## Serum lipids of people with benign multiple sclerosis, negative-ion LC-MS

Serum from people with benign multiple sclerosis was profiled by reversed-phase liquid chromatography with negative-mode electrospray mass spectrometry. Benign MS is a form of relapsing disease that leaves little disability after many years. Negative mode favours acidic and anionic lipids such as free fatty acids, phosphatidylethanolamines, phosphatidylinositols and ceramide phosphates, while choline lipids appear as acetate adducts.

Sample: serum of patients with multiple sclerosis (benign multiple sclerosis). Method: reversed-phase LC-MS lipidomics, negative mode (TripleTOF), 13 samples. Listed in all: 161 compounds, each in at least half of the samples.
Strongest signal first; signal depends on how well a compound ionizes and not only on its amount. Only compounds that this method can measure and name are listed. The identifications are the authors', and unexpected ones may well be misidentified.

1. FA 18:0
2. FA 16:0
3. FA 18:1
4. FA 18:2
5. PC 34:2
6. PE 38:4
7. PC 36:2
8. PE P-38:4
9. PE 36:2
10. PI 38:4
11. PC 34:1
12. PC 36:3
13. PI 38:3
14. PE 38:2
15. PE 38:5
16. PE P-36:3
17. PE 34:2
18. PE P-36:2
19. PE 36:3
20. PE P-40:6
21. PE P-34:2
22. Arachidonic acid
23. PE 40:6
24. PE P-38:3
25. PC 36:1
26. PC 38:6
27. FA 20:0
28. PE P-40:5
29. PI 36:2
30. Cer 18:1;O2/24:0
31. PC 38:3
32. PC 38:5
33. PE 36:1
34. PE 34:1
35. PE 38:3
36. PE 38:1
37. PE P-36:1
38. FA 20:1
39. FA 24:0
40. PC 34:3
41. PE 36:5
42. LPE 18:1
43. FA 20:2
44. PC 36:5
45. FA 22:0
46. LPE 16:0
47. Cer 18:1;O2/24:1
48. PC 32:1
49. PI 36:4
50. PE 34:3
51. PC 38:7
52. PC 30:0
53. CerP 34:1
54. PE P-38:2
55. PI 38:5
56. PC 32:0
57. Cer 18:1;O2/22:0
58. LPE 22:6
59. PE 40:7
60. PC 40:6
61. PI 36:3
62. PC 32:2
63. PE P-36:5
64. FA 24:1
65. PI 34:2
66. PG 36:2
67. PE P-40:3
68. PI 36:1
69. PC 35:2
70. CerP 34:2
71. PC 38:2
72. PC 40:5
73. PE P-42:5
74. PE 40:4
75. PA 36:3
76. CerP 42:1
77. PE P-42:6
78. PI 34:1
79. PI 40:5
80. PC 33:2
81. LPE 22:5
82. PG 36:0
83. PE 40:2
84. LPE 20:3
85. PC 35:4
86. PA 38:5
87. FA 22:1
88. PE 37:4
89. PE P-42:4
90. PC 35:1
91. PC 37:4
92. PE P-34:0
93. PC 36:6
94. PE 36:0
95. PI 40:6
96. PE 35:2
97. PG 33:0
98. PC 31:0
99. PA 36:4
100. CerP 41:1
101. PC 33:1
102. PC 40:4
103. PA 34:2
104. PA 40:7
105. PE 40:8
106. PE P-40:2
107. PE P-38:1
108. CL 66:1
109. PG 36:1
110. Cer 18:1;O2/16:0
111. PC 37:6
112. PE 32:1
113. PC 42:10
114. PG 34:1
115. PI 40:4
116. Cer 18:1;O2/20:0
117. CL 76:5
118. PE 38:7
119. PA 38:6
120. PE P-36:0
121. PE P-34:3
122. PE 35:4
123. FA 24:2
124. PA 36:1
125. PC 37:2
126. PI 35:1
127. PE 35:1
128. FA 22:3
129. PG 36:3
130. PA 34:1
131. Cer 18:1;O2/18:0
132. CerP 32:1
133. PE 33:2
134. FA 22:2
135. PE P-32:0
136. PG 38:4
137. PI 38:6
138. LPE 22:4
139. CerP 34:0
140. PC 39:6
141. PE P-32:1
142. PG 34:2
143. LPE 17:0
144. PG 35:0
145. PA 34:3
146. PE 34:4
147. CerP 38:1;O2
148. PI 35:2
149. PC 40:3
150. PS 38:4
151. PE 32:0
152. PE 33:0
153. PA 36:5
154. PE 35:0
155. Cer 18:0;O2/18:0
156. LPE 20:1
157. FA 24:3
158. LPE 20:2
159. PS 40:6
160. PE 30:0
161. PC 26:0

Free palmitic, stearic, oleic and linoleic acids lead the list, followed by the major serum glycerophospholipids such as PC 34:2, PE 38:4 and PI 38:4, which are typical of lipoprotein-borne phospholipids. Free fatty acid levels in serum depend strongly on fasting state and on how long blood stands before processing. Ether-linked PE species such as PE P-38:4 are also well represented.